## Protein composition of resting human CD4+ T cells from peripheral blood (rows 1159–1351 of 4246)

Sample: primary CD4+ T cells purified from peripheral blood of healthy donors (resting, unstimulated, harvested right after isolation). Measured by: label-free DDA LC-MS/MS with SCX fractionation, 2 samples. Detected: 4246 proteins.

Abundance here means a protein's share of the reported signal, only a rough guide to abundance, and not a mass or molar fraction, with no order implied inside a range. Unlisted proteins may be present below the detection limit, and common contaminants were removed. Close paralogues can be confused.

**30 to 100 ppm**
ABI1_HUMANAblinteractor1 (Abl interactor 1); ABLM1_HUMANActin-bindingLIMprotein1 (Actin-binding LIM protein 1); ACADM_HUMANMedium-chainspecificacyl-CoAd (Medium-chain specific acyl-CoA dehydrogenase, mitochondrial); ACADS_HUMANShort-chainspecificacyl-CoAde (Short-chain specific acyl-CoA dehydrogenase, mitochondrial); ACPM_HUMANAcylcarrierprotein (Acyl carrier protein, mitochondrial); ACTZ_HUMANAlpha-centractin (Alpha-centractin); AGO2_HUMANProteinargonaute-2 (Protein argonaute-2); ALBU_HUMANSerumalbumin; AP1G1_HUMANAP-1complexsubunitgamma-1 (AP-1 complex subunit gamma-1); AP3D1_HUMANAP-3complexsubunitdelta-1 (AP-3 complex subunit delta-1).
ARHG2_HUMANRhoguaninenucleotideexchangef (Rho guanine nucleotide exchange factor 2); ASNA_HUMANATPaseASNA1; AT1B3_HUMANSodium/potassium-transporting (Sodium/potassium-transporting ATPase subunit beta-3); AT2A2_HUMANSarcoplasmic/endoplasmicretic (Sarcoplasmic/endoplasmic reticulum calcium ATPase 2); AT2B4_HUMANPlasmamembranecalcium-transpo (Plasma membrane calcium-transporting ATPase 4); ATD3A_HUMANATPasefamilyAAAdomain-contain (ATPase family AAA domain-containing protein 3A); Atlastin-3; BPNT1_HUMAN3'(2') (3(2),5-bisphosphate nucleotidase 1); BUD31_HUMANProteinBUD31homolog (Protein BUD31 homolog); CAB39_HUMANCalcium-bindingprotein39 (Calcium-binding protein 39).
CBR3_HUMANCarbonylreductase[NADPH]3 (Carbonyl reductase); CD2_HUMANT-cellsurfaceantigenCD2 (T-cell surface antigen CD2); CNBP_HUMANCellularnucleicacid-bindingpro (Cellular nucleic acid-binding protein); CNNM3_HUMANMetaltransporterCNNM3 (Metal transporter CNNM3); CNOT1_HUMANCCR4-NOTtranscriptioncomplexs (CCR4-NOT transcription complex subunit 1); CNPY2_HUMANProteincanopyhomolog2 (Protein canopy homolog 2); COPE_HUMANCoatomersubunitepsilon (Coatomer subunit epsilon); COPZ1_HUMANCoatomersubunitzeta-1 (Coatomer subunit zeta-1); CPSF7_HUMANCleavageandpolyadenylationspe (Cleavage and polyadenylation specificity factor subunit 7); CSN5_HUMANCOP9signalosomecomplexsubunit5 (COP9 signalosome complex subunit 5).
CTCF_HUMANTranscriptionalrepressorCTCF (Transcriptional repressor CTCF); Cullin-3; CUTC_HUMANCopperhomeostasisproteincutCho (Copper homeostasis protein cutC homolog); CZIB_HUMANCXXCmotifcontainingzincbinding (CXXC motif containing zinc binding protein); DBLOH_HUMANDiablohomolog (Diablo homolog, mitochondrial); DC1I2_HUMANCytoplasmicdynein1intermediat (Cytoplasmic dynein 1 intermediate chain 2); DDRGK_HUMANDDRGKdomain-containingprotein (DDRGK domain-containing protein 1); DDX58_HUMANProbableATP-dependentRNAhelic (Probable ATP-dependent RNA helicase DDX58); Dermcidin; DPOG1_HUMANDNApolymerasesubunitgamma-1 (DNA polymerase subunit gamma-1).
DPYD_HUMANDihydropyrimidinedehydrogenase (Dihydropyrimidine dehydrogenase); DUT_HUMANDeoxyuridine5'-triphosphatenucl (Deoxyuridine 5-triphosphate nucleotidohydrolase, mitochondrial); EIF1_HUMANEukaryotictranslationinitiatio (Eukaryotic translation initiation factor 1); ELF1_HUMANETS-relatedtranscriptionfactor (ETS-related transcription factor Elf-1); Elongin-B; Elongin-C; Epiplakin; ERF1_HUMANEukaryoticpeptidechainreleasef (Eukaryotic peptide chain release factor subunit 1); Exportin-7; FAK2_HUMANProtein-tyrosinekinase2-beta (Protein-tyrosine kinase 2-beta).
FGD3_HUMANFYVE (FYVE, RhoGEF and PH domain-containing protein 3); Flotillin-2; FPPS_HUMANFarnesylpyrophosphatesynthase (Farnesyl pyrophosphate synthase); G3BP1_HUMANRasGTPase-activatingprotein-b (Ras GTPase-activating protein-binding protein 1); GAPR1_HUMANGolgi-associatedplantpathogen (Golgi-associated plant pathogenesis-related protein 1); GCDH_HUMANGlutaryl-CoAdehydrogenase (Glutaryl-CoA dehydrogenase, mitochondrial); GDE_HUMANGlycogendebranchingenzyme (Glycogen debranching enzyme); GFPT1_HUMANGlutamine--fructose-6-phospha (Glutamine--fructose-6-phosphate aminotransferase [isomerizing] 1); GIT2_HUMANARFGTPase-activatingproteinGIT (ARF GTPase-activating protein GIT2); GMIP_HUMANGEM-interactingprotein (GEM-interacting protein).
GMPPB_HUMANMannose-1-phosphateguanyltran (Mannose-1-phosphate guanyltransferase beta); GMPR2_HUMANGMPreductase2 (GMP reductase 2); GRK6_HUMANGprotein-coupledreceptorkinase (G protein-coupled receptor kinase 6); GSLG1_HUMANGolgiapparatusprotein1 (Golgi apparatus protein 1); GTF2I_HUMANGeneraltranscriptionfactorII- (General transcription factor II-I); H0YAE9 (Ribonuclease T2); H0YIS7 (Chromatin complexes subunit BAP18); H90B2_HUMANPutativeheatshockproteinHSP90 (Putative heat shock protein HSP 90-beta 2); HEBP2_HUMANHeme-bindingprotein2 (Heme-binding protein 2); HINT2_HUMANHistidinetriadnucleotide-bind (Histidine triad nucleotide-binding protein 2, mitochondrial).
HTSF1_HUMANHIVTat-specificfactor1 (HIV Tat-specific factor 1); IAH1_HUMANIsoamylacetate-hydrolyzingeste (Isoamyl acetate-hydrolyzing esterase 1 homolog); ICAM3_HUMANIntercellularadhesionmolecule (Intercellular adhesion molecule 3); IDH3G_HUMANIsocitratedehydrogenase[NAD]s (Isocitrate dehydrogenase); IKZF1_HUMANDNA-bindingproteinIkaros (DNA-binding protein Ikaros); IST1_HUMANIST1homolog (IST1 homolog); ITB1_HUMANIntegrinbeta-1 (Integrin beta-1); KINH_HUMANKinesin-1heavychain (Kinesin-1 heavy chain); KPCB_HUMANProteinkinaseCbetatype (Protein kinase C beta type); L10K_HUMANLeydigcelltumor10kDaproteinhom (Leydig cell tumor 10 kDa protein homolog).
LAMP1_HUMANLysosome-associatedmembranegl (Lysosome-associated membrane glycoprotein 1); LARP1_HUMANLa-relatedprotein1 (La-related protein 1); LRBA_HUMANLipopolysaccharide-responsivea (Lipopolysaccharide-responsive and beige-like anchor protein); LRCH4_HUMANLeucine-richrepeatandcalponin (Leucine-rich repeat and calponin homology domain-containing protein 4); LRRF1_HUMANLeucine-richrepeatflightless- (Leucine-rich repeat flightless-interacting protein 1); LS14A_HUMANProteinLSM14homologA (Protein LSM14 homolog A); LSM3_HUMANU6snRNA-associatedSm-likeprote (U6 snRNA-associated Sm-like protein LSm3); LSM6_HUMANU6snRNA-associatedSm-likeprote (U6 snRNA-associated Sm-like protein LSm6); LSM8_HUMANU6snRNA-associatedSm-likeprote (U6 snRNA-associated Sm-like protein LSm8); LYPA1_HUMANAcyl-proteinthioesterase1 (Acyl-protein thioesterase 1).
LYRIC_HUMANProteinLYRIC (Protein LYRIC); M0QY97 (Zinc finger CCCH domain-containing protein 4); MACF1_HUMANMicrotubule-actincross-linkin (Microtubule-actin cross-linking factor 1, isoforms 1/2/3/5); MAP11_HUMANMethionineaminopeptidase1 (Methionine aminopeptidase 1); MAP2_HUMANMethionineaminopeptidase2 (Methionine aminopeptidase 2); MARE2_HUMANMicrotubule-associatedprotein (Microtubule-associated protein RP/EB family member 2); MESD_HUMANLRPchaperoneMESD (LRP chaperone MESD); MGMT_HUMANMethylated-DNA--protein-cystei (Methylated-DNA--protein-cysteine methyltransferase); MOB3A_HUMANMOBkinaseactivator3A (MOB kinase activator 3A); MTAP_HUMANS-methyl-5'-thioadenosinephosp (S-methyl-5-thioadenosine phosphorylase).
MTREX_HUMANExosomeRNAhelicaseMTR4 (Exosome RNA helicase MTR4); MYDGF_HUMANMyeloid-derivedgrowthfactor (Myeloid-derived growth factor); NAA10_HUMANN-alpha-acetyltransferase10 (N-alpha-acetyltransferase 10); NAT10_HUMANRNAcytidineacetyltransferase (RNA cytidine acetyltransferase); NCBP1_HUMANNuclearcap-bindingproteinsubu (Nuclear cap-binding protein subunit 1); NDUB9_HUMANNADHdehydrogenase[ubiquinone] (NADH dehydrogenase [ubiquinone] 1 beta subcomplex subunit 9); NDUBA_HUMANNADHdehydrogenase[ubiquinone] (NADH dehydrogenase [ubiquinone] 1 beta subcomplex subunit 10); NDUV2_HUMANNADHdehydrogenase[ubiquinone] (NADH dehydrogenase [ubiquinone] flavoprotein 2, mitochondrial); NFAC2_HUMANNuclearfactorofactivatedT-cel (Nuclear factor of activated T-cells, cytoplasmic 2); NHP2_HUMANH/ACAribonucleoproteincomplexs (H/ACA ribonucleoprotein complex subunit 2).
NMT1_HUMANGlycylpeptideN-tetradecanoyltr (Glycylpeptide N-tetradecanoyltransferase 1); NOP10_HUMANH/ACAribonucleoproteincomplex (H/ACA ribonucleoprotein complex subunit 3); NOP2_HUMANProbable28SrRNA(cytosine(4447) (Probable 28S rRNA (cytosine(4447)-C(5))-methyltransferase); NPS3A_HUMANProteinNipSnaphomolog3A (Protein NipSnap homolog 3A); NU155_HUMANNuclearporecomplexproteinNup1 (Nuclear pore complex protein Nup155); NUCKS_HUMANNuclearubiquitouscaseinandcyc (Nuclear ubiquitous casein and cyclin-dependent kinase substrate 1); NUDC_HUMANNuclearmigrationproteinnudC (Nuclear migration protein nudC); NUP98_HUMANNuclearporecomplexproteinNup9 (Nuclear pore complex protein Nup98-Nup96); OGFR_HUMANOpioidgrowthfactorreceptor (Opioid growth factor receptor); OPA3_HUMANOpticatrophy3protein (Optic atrophy 3 protein).
Optineurin; OXSR1_HUMANSerine/threonine-proteinkinas (Serine/threonine-protein kinase OSR1); PDC10_HUMANProgrammedcelldeathprotein10 (Programmed cell death protein 10); PDCD5_HUMANProgrammedcelldeathprotein5 (Programmed cell death protein 5); PDE12_HUMAN2 (2,5-phosphodiesterase 12); PDLI2_HUMANPDZandLIMdomainprotein2 (PDZ and LIM domain protein 2); PFD2_HUMANPrefoldinsubunit2 (Prefoldin subunit 2); Phostensin; PHP14_HUMAN14kDaphosphohistidinephosphat (14 kDa phosphohistidine phosphatase); PLRG1_HUMANPleiotropicregulator1 (Pleiotropic regulator 1).
PRC2C_HUMANProteinPRRC2C (Protein PRRC2C); PRP4_HUMANU4/U6smallnuclearribonucleopro (U4/U6 small nuclear ribonucleoprotein Prp4); PSD10_HUMAN26Sproteasomenon-ATPaseregula (26S proteasome non-ATPase regulatory subunit 10); PTBP3_HUMANPolypyrimidinetract-bindingpr (Polypyrimidine tract-binding protein 3); QCR6_HUMANCytochromeb-c1complexsubunit6 (Cytochrome b-c1 complex subunit 6, mitochondrial); RAB21_HUMANRas-relatedproteinRab-21 (Ras-related protein Rab-21); Rabankyrin-5; RALA_HUMANRas-relatedproteinRal-A (Ras-related protein Ral-A); RAVR1_HUMANRibonucleoproteinPTB-binding1 (Ribonucleoprotein PTB-binding 1); RD23A_HUMANUVexcisionrepairproteinRAD23h (UV excision repair protein RAD23 homolog A).
RED_HUMANProteinRed (Protein Red); RHG09_HUMANRhoGTPase-activatingprotein9 (Rho GTPase-activating protein 9); RO52_HUMANE3ubiquitin-proteinligaseTRIM2 (E3 ubiquitin-protein ligase TRIM21); ROCK1_HUMANRho-associatedproteinkinase1 (Rho-associated protein kinase 1); RRP44_HUMANExosomecomplexexonucleaseRRP4 (Exosome complex exonuclease RRP44); RTRAF_HUMANRNAtranscription (RNA transcription, translation and transport factor protein); S61A1_HUMANProteintransportproteinSec61s (Protein transport protein Sec61 subunit alpha isoform 1); SAC1_HUMANPhosphatidylinositidephosphata (Phosphatidylinositide phosphatase SAC1); SAHH2_HUMANS-adenosylhomocysteinehydrola (S-adenosylhomocysteine hydrolase-like protein 1); SATB1_HUMANDNA-bindingproteinSATB1 (DNA-binding protein SATB1).
SCAF4_HUMANSR-relatedandCTD-associatedfa (SR-related and CTD-associated factor 4); SCFD1_HUMANSec1familydomain-containingpr (Sec1 family domain-containing protein 1); SEC13_HUMANProteinSEC13homolog (Protein SEC13 homolog); SELB_HUMANSelenocysteine-specificelongat (Selenocysteine-specific elongation factor); SGT1_HUMANProteinSGT1homolog (Protein SGT1 homolog); SIAS_HUMANSialicacidsynthase (Sialic acid synthase); SMCE1_HUMANSWI/SNF-relatedmatrix-associa (SWI/SNF-related matrix-associated actin-dependent regulator of chromatin subfamily E member 1); SNUT1_HUMANU4/U6.U5tri-snRNP-associatedp (U4/U6.U5 tri-snRNP-associated protein 1); SNW1_HUMANSNWdomain-containingprotein1 (SNW domain-containing protein 1); SPS1_HUMANSelenide (Selenide, water dikinase 1).
SPT6H_HUMANTranscriptionelongationfactor (Transcription elongation factor SPT6); SRP54_HUMANSignalrecognitionparticle54kD (Signal recognition particle 54 kDa protein); SRS11_HUMANSerine/arginine-richsplicingf (Serine/arginine-rich splicing factor 11); SSRD_HUMANTranslocon-associatedproteinsu (Translocon-associated protein subunit delta); STAT6_HUMANSignaltransducerandactivatoro (Signal transducer and activator of transcription 6); STIM1_HUMANStromalinteractionmolecule1 (Stromal interaction molecule 1); STING_HUMANStimulatorofinterferongenespr (Stimulator of interferon genes protein); SYQ_HUMANGlutamine--tRNAligase (Glutamine--tRNA ligase); TBCB_HUMANTubulin-foldingcofactorB (Tubulin-folding cofactor B); TECR_HUMANVery-long-chainenoyl-CoAreduct (Very-long-chain enoyl-CoA reductase).
TIAR_HUMANNucleolysinTIAR (Nucleolysin TIAR); TKFC_HUMANTriokinase/FMNcyclase (Triokinase/FMN cyclase); TMED9_HUMANTransmembraneemp24domain-cont (Transmembrane emp24 domain-containing protein 9); TNIK_HUMANTRAF2andNCK-interactingprotein (TRAF2 and NCK-interacting protein kinase); TOM70_HUMANMitochondrialimportreceptorsu (Mitochondrial import receptor subunit TOM70); TPD54_HUMANTumorproteinD54 (Tumor protein D54); TRFL_HUMANLactotransferrin (Lactotransferrin); TRI25_HUMANE3ubiquitin/ISG15ligaseTRIM25 (E3 ubiquitin/ISG15 ligase TRIM25); TRNT1_HUMANCCAtRNAnucleotidyltransferase (CCA tRNA nucleotidyltransferase 1, mitochondrial); TTL12_HUMANTubulin--tyrosineligase-likep (Tubulin--tyrosine ligase-like protein 12).
TYPH_HUMANThymidinephosphorylase (Thymidine phosphorylase); TYY1_HUMANTranscriptionalrepressorprotei (Transcriptional repressor protein YY1); UBP47_HUMANUbiquitincarboxyl-terminalhyd (Ubiquitin carboxyl-terminal hydrolase 47); UBXN1_HUMANUBXdomain-containingprotein1 (UBX domain-containing protein 1); UFM1_HUMANUbiquitin-foldmodifier1 (Ubiquitin-fold modifier 1); USP9X_HUMANProbableubiquitincarboxyl-ter (Probable ubiquitin carboxyl-terminal hydrolase FAF-X); VAPA_HUMANVesicle-associatedmembraneprot (Vesicle-associated membrane protein-associated protein A); VATB2_HUMANV-typeprotonATPasesubunitB (V-type proton ATPase subunit B, brain isoform); VPS29_HUMANVacuolarproteinsorting-associ (Vacuolar protein sorting-associated protein 29); WDR37_HUMANWDrepeat-containingprotein37 (WD repeat-containing protein 37).
XPC_HUMANDNArepairproteincomplementingXP (DNA repair protein complementing XP-C cells); XRN1_HUMAN5'-3'exoribonuclease1 (5-3 exoribonuclease 1); YJ005_HUMANUncharacterizedproteinFLJ4525 (Uncharacterized protein FLJ45252).